Title: Elongation factor 1-gamma (EEF1G), Canis lupus

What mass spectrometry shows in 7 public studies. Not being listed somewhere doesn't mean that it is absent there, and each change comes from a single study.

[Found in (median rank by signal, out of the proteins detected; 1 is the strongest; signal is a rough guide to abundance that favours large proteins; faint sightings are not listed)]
MDCK cells (Canis lupus familiaris with Influenza A virus) | no. 120 of 1300 (1 study)
endothelial colony-forming cells | no. 310 of 7200 (1 study)
SI-6 cells (Canis lupus familiaris with Influenza A virus) | no. 140 of 1300 (1 study)
mammary tumor | no. 190 of 2000 (1 study)

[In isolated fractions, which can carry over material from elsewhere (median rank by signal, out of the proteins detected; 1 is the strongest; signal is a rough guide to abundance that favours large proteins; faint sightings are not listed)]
adipose-derived mesenchymal stem cells, culture medium | no. 65 of 580 (2 studies, 51 to 79)
jejunum, mucus | no. 250 of 3500 (1 study)
duodenum, mucus | no. 280 of 3300 (1 study)
ileum, mucus | no. 280 of 3100 (1 study)
cecum, mucus | no. 270 of 2700 (1 study)
distal colon, mucus | no. 340 of 3600 (1 study)
proximal colon, mucus | no. 350 of 3200 (1 study)
MDCK cells, extracellular vesicles | no. 210 of 780 (1 study)